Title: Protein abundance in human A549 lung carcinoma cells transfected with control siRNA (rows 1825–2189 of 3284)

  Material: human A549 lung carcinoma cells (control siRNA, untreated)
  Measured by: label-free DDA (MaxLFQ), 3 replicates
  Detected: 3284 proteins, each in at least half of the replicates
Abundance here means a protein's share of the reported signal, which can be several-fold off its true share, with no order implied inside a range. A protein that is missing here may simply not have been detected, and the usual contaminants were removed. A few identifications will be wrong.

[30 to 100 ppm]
  AARSD1 [Q9BTE6]
  AASDHPPT [Q9NRN7]
  ABCC2 [Q92887]
  ABCD3 [P28288]
  ABCF1 [Q8NE71]
  ABHD14B [Q96IU4]
  ABI1 [Q8IZP0]
  ACADM [P11310]
  ACBD3 [Q9H3P7]
  ACOT1 [Q86TX2]
  ACSL4 [O60488]
  ADGRG1 [Q9Y653]
  AFG3L2 [Q9Y4W6]
  AGK [Q53H12]
  AIFM2 [Q9BRQ8]
  AKR7A2 [O43488]
  ALDH4A1 [P30038]
  ALKBH5 [Q6P6C2]
  AMIGO2 [Q86SJ2]
  ANAPC7 [Q9UJX3]
  ANXA13 [P27216]
  AP1G1 [O43747]
  AP3B1 [O00203]
  AP3S1 [Q92572]
  APEH [P13798]
  APOO [Q9BUR5]
  APP [P05067]
  ARFGAP1 [Q8N6T3]
  ARFGAP2 [Q8N6H7]
  ARFIP1 [P53367]
  ARHGEF1 [Q92888]
  ARIH1 [Q9Y4X5]
  ARL1 [P40616]
  ARMC1 [Q9NVT9]
  ASCC3 [Q8N3C0]
  ATAD3A [Q9NVI7]
  ATG3 [Q9NT62]
  ATP6V0D1 [P61421]
  AUP1 [Q9Y679]
  B4GALT1 [P15291]
  BCL2L1 [Q07817]
  BCL2L13 [Q9BXK5]
  BPNT1 [O95861]
  BPNT2 [Q9NX62]
  BROX [Q5VW32]
  CASP8 [Q14790]
  CCDC86 [Q9H6F5]
  CD2AP [Q9Y5K6]
  CD99L2 [Q8TCZ2]
  CDC27 [P30260]
  CDS2 [O95674]
  CEBPZ [Q03701]
  CELF1 [Q92879]
  CEMIP2 [Q9UHN6]
  CES1 [P23141]
  CFDP1 [Q9UEE9]
  CHMP2B [Q9UQN3]
  CIAO2B [Q9Y3D0]
  CISD1 [Q9NZ45]
  CKS1B [P61024]
  CKS2 [P33552]
  CMC1 [Q7Z7K0]
  COPS6 [Q7L5N1]
  CPSF7 [Q8N684]
  CPT1A [P50416]
  CSK [P41240]
  CSNK2A2 [P19784]
  CSTF3 [Q12996]
  CTNNBL1 [Q8WYA6]
  CTSC [P53634]
  CUL1 [Q13616]
  CWC15 [Q9P013]
  CYBA [P13498]
  CYP24A1 [Q07973]
  CYRIB [Q9NUQ9]
  DCUN1D1 [Q96GG9]
  DDAH2 [O95865]
  DDRGK1 [Q96HY6]
  DDX24 [Q9GZR7]
  DDX47 [Q9H0S4]
  DDX52 [Q9Y2R4]
  DEGS1 [O15121]
  DNAJA3 [Q96EY1]
  DNAJC2 [Q99543]
  DNPH1 [O43598]
  DOHH [Q9BU89]
  DPM3 [Q9P2X0]
  DPP9 [Q86TI2]
  DPYSL3 [Q14195]
  DRG2 [P55039]
  DUSP23 [Q9BVJ7]
  ECPAS [Q5VYK3]
  EEA1 [Q15075]
  EIF2B1 [Q14232]
  EIF2B2 [P49770]
  EIF2B3 [Q9NR50]
  ENO3 [P13929]
  EPHA2 [P29317]
  ERLIN2 [O94905]
  ERMP1 [Q7Z2K6]
  ESYT2 [A0FGR8]
  EXOSC10 [Q01780]
  FAM120A [Q9NZB2]
  FAM162A [Q96A26]
  FBLIM1 [Q8WUP2]
  FDX1 [P10109]
  FHL1 [Q13642]
  FKBP11 [Q9NYL4]
  FMR1 [Q06787]
  GAA [P10253]
  GGT1 [P19440]
  GIGYF2 [Q6Y7W6]
  GNAI1 [P63096]
  GNL3 [Q9BVP2]
  GOLT1B [Q9Y3E0]
  GPRC5A [Q8NFJ5]
  GRAMD1A [Q96CP6]
  GSDME [O60443]
  GSK3A [P49840]
  GTF2F1 [P35269]
  GYG1 [P46976]
  H1-0 [P07305]
  H1-10 [Q92522]
  HDAC2 [Q92769]
  HERC4 [Q5GLZ8]
  HGH1 [Q9BTY7]
  HKDC1 [Q2TB90]
  HS1BP3 [Q53T59]
  HSPA12A [O43301]
  HSPA14 [Q0VDF9]
  HSPA4L [O95757]
  IPO9 [Q96P70]
  ITGA2 [P17301]
  ITM2B [Q9Y287]
  KIF2A [O00139]
  KIFBP [Q96EK5]
  LAMB1 [P07942]
  LARP4 [Q71RC2]
  LCLAT1 [Q6UWP7]
  LRPAP1 [P30533]
  LYPLA2 [O95372]
  MACROH2A2 [Q9P0M6]
  MAGED2 [Q9UNF1]
  MAK16 [Q9BXY0]
  MCCC2 [Q9HCC0]
  MCRIP1 [C9JLW8]
  MEAK7 [Q6P9B6]
  MFGE8 [Q08431]
  MINPP1 [Q9UNW1]
  MIX23 [Q4VC31]
  MKI67 [P46013]
  MLLT11 [Q13015]
  MMGT1 [Q8N4V1]
  MOB1B [Q7L9L4]
  MOGS [Q13724]
  MPI [P34949]
  MRE11 [P49959]
  MRPL1 [Q9BYD6]
  MRPL15 [Q9P015]
  MRPL16 [Q9NX20]
  MRPL17 [Q9NRX2]
  MRPL3 [P09001]
  MRPL38 [Q96DV4]
  MRPL43 [Q8N983]
  MRPL46 [Q9H2W6]
  MRPL54 [Q6P161]
  MRPS12 [O15235]
  MRPS16 [Q9Y3D3]
  MRPS17 [Q9Y2R5]
  MRPS22 [P82650]
  MRPS23 [Q9Y3D9]
  MRPS26 [Q9BYN8]
  MRPS27 [Q92552]
  MRPS28 [Q9Y2Q9]
  MRPS31 [Q92665]
  MRPS34 [P82930]
  MRPS35 [P82673]
  MRRF [Q96E11]
  MT1X [P80297]
  MTA2 [O94776]
  MTHFD2 [P13995]
  MYADM [Q96S97]
  MYO1E [Q12965]
  NAA25 [Q14CX7]
  NCAPD2 [Q15021]
  NCAPG [Q9BPX3]
  NCEH1 [Q6PIU2]
  NDRG3 [Q9UGV2]
  NDUFA12 [Q9UI09]
  NDUFA6 [P56556]
  NDUFB1 [O75438]
  NDUFB7 [P17568]
  NIF3L1 [Q9GZT8]
  NIFK [Q9BYG3]
  NNT [Q13423]
  NOB1 [Q9ULX3]
  NOL6 [Q9H6R4]
  NOP16 [Q9Y3C1]
  NPEPL1 [Q8NDH3]
  NRBP1 [Q9UHY1]
  NRDC [O43847]
  NT5C2 [P49902]
  NTMT1 [Q9BV86]
  NTS [P30990]
  NUBP1 [P53384]
  NUDT1 [P36639]
  NUDT9 [Q9BW91]
  NUP155 [O75694]
  NUP160 [Q12769]
  NUP210 [Q8TEM1]
  NUP43 [Q8NFH3]
  OGA [O60502]
  ORMDL2 [Q53FV1]
  OSTF1 [Q92882]
  OXA1L [Q15070]
  OXSR1 [O95747]
  PAIP2 [Q9BPZ3]
  PCBP3 [P57721]
  PCYT1A [P49585]
  PDE12 [Q6L8Q7]
  PDS5A [Q29RF7]
  PFKL [P17858]
  PFKM [P08237]
  PGM3 [O95394]
  PHF6 [Q8IWS0]
  PI4K2A [Q9BTU6]
  PICALM [Q13492]
  PIH1D1 [Q9NWS0]
  PITPNA [Q00169]
  PLA2G4A [P47712]
  PLOD3 [O60568]
  PLRG1 [O43660]
  PMPCA [Q10713]
  POLD1 [P28340]
  POLDIP2 [Q9Y2S7]
  POLR2L [P62875]
  PPAT [Q06203]
  PPCS [Q9HAB8]
  PPIF [P30405]
  PPIL1 [Q9Y3C6]
  PPP2R5C [Q13362]
  PPP3CA [Q08209]
  PRKAA1 [Q13131]
  PRKACA [P17612]
  PRMT3 [O60678]
  PRNP [P04156]
  PRPF3 [O43395]
  PRPF6 [O94906]
  PRRC2A [P48634]
  PSME3IP1 [Q9GZU8]
  PSMG1 [O95456]
  PTBP3 [O95758]
  PTGES2 [Q9H7Z7]
  PWP1 [Q13610]
  PYCARD [Q9ULZ3]
  PYCR2 [Q96C36]
  PYM1 [Q9BRP8]
  RAB13 [P51153]
  RAB32 [Q13637]
  RAB3GAP1 [Q15042]
  RAB5A [P20339]
  RAB5B [P61020]
  RAB8B [Q92930]
  RAD21 [O60216]
  RALB [P11234]
  RAP1GDS1 [P52306]
  RBFOX2 [O43251]
  RBPMS [Q93062]
  RFC4 [P35249]
  RHEB [Q15382]
  RHOT2 [Q8IXI1]
  RPL22L1 [Q6P5R6]
  RPRD1B [Q9NQG5]
  RRAS [P10301]
  RRM2 [P31350]
  RRP1 [P56182]
  RRP12 [Q5JTH9]
  RRP15 [Q9Y3B9]
  RRS1 [Q15050]
  RSU1 [Q15404]
  SAFB2 [Q14151]
  SART1 [O43290]
  SCAMP1 [O15126]
  SCCPDH [Q8NBX0]
  SCD [O00767]
  SCOC [Q9UIL1]
  SDC1 [P18827]
  SEC16A [O15027]
  SELENBP1 [Q13228]
  SF3A2 [Q15428]
  SFXN3 [Q9BWM7]
  SH3GL1 [Q99961]
  SH3PXD2B [A1X283]
  SHTN1 [A0MZ66]
  SLC12A2 [P55011]
  SLC16A1 [P53985]
  SLC25A10 [Q9UBX3]
  SLC25A24 [Q6NUK1]
  SLC44A1 [Q8WWI5]
  SLC4A2 [P04920]
  SMARCC1 [Q92922]
  SOD2 [P04179]
  SPINT2 [O43291]
  SRP19 [P09132]
  SRPK1 [Q96SB4]
  SRSF5 [Q13243]
  STT3A [P46977]
  STUB1 [Q9UNE7]
  STX4 [Q12846]
  STX7 [O15400]
  STX8 [Q9UNK0]
  SULT2B1 [O00204]
  SUPT6H [Q7KZ85]
  SUPV3L1 [Q8IYB8]
  SYMPK [Q92797]
  SYNGR2 [O43760]
  TBC1D15 [Q8TC07]
  TBCD [Q9BTW9]
  THOP1 [P52888]
  TIMM44 [O43615]
  TIMM8A [O60220]
  TKFC [Q3LXA3]
  TMEM256 [Q8N2U0]
  TMEM97 [Q5BJF2]
  TMX3 [Q96JJ7]
  TNFAIP2 [Q03169]
  TNFRSF10B [O14763]
  TOMM34 [Q15785]
  TOR1AIP2 [Q8NFQ8]
  TP53BP1 [Q12888]
  TPBG [Q13641]
  TRAPPC3 [O43617]
  TRIM47 [Q96LD4]
  TRIP10 [Q15642]
  TRMT10C [Q7L0Y3]
  TRMT6 [Q9UJA5]
  TSR1 [Q2NL82]
  TTLL12 [Q14166]
  TUBB2A [Q13885]
  TXLNA [P40222]
  UBE2G1 [P62253]
  UBE2H [P62256]
  UBE2L6 [O14933]
  UBE2O [Q9C0C9]
  UBE2S [Q16763]
  UBR4 [Q5T4S7]
  USP39 [Q53GS9]
  UTP14A [Q9BVJ6]
  UTP18 [Q9Y5J1]
  VPS25 [Q9BRG1]
  VPS28 [Q9UK41]
  WDR12 [Q9GZL7]
  WDR18 [Q9BV38]
  WDR5 [P61964]
  WDR74 [Q6RFH5]
  WDR82 [Q6UXN9]
  WNK1 [Q9H4A3]
  XPNPEP1 [Q9NQW7]
  YARS2 [Q9Y2Z4]
  YTHDF2 [Q9Y5A9]
  ZC3HAV1L [Q96H79]
  ZMPSTE24 [O75844]
  ZNF428 [Q96B54]
  ZNRD2 [O60232]
  ZRANB2 [O95218]